**Oryza sativa OSJNBa0094F01.24, 60S ribosomal protein L1**

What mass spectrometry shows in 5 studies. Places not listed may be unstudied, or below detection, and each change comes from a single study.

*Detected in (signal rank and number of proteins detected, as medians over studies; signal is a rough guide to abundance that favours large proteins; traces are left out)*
seed  #500 of 6000 (1 study)
seedling  #710 of 4200 (1 study)
leaf  #1500 of 7700 (4 studies, 500 to 4900)

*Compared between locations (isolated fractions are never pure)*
seed vs leaf, in Oryza sativa: 1.8× higher (n=3)